RANBP3 RAN binding protein 3 in Gallus gallus

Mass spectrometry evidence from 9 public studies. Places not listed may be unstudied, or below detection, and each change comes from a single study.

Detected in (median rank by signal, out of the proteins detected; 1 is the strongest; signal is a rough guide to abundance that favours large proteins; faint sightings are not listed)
  bursa of Fabricius (Gallus gallus with Reticuloendotheliosis virus)  no. 1000 of 5600 (1 study)
  chondrogenic micromass culture  no. 1300 of 5900 (1 study)
  brain  no. 1900 of 6300 (1 study)
  DT40 cells  no. 2000 of 5100 (2 studies, 1800 to 2200)
  midbrain  no. 2200 of 5800 (1 study)
  liver  no. 3500 of 5300 (1 study)

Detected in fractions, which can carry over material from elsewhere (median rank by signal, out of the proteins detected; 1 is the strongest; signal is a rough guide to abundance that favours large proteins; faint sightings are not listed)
  DT40 cells, chromatin  no. 830 of 4200 (1 study)

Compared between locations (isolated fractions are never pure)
  migrasomes (collagen) vs cell body [Gallus gallus embryo cells]: 2-fold lower (n=3)
  migrasomes (trypsin) vs cell body [Gallus gallus embryo cells]: 2.5-fold lower (n=2)

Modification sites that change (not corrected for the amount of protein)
  S155 phosphorylation (A0A3Q3AQS5): 4 h incubation at 37.8 °C vs diapause [chicken embryos (blastoderm)]: 1.4-fold higher (n=3)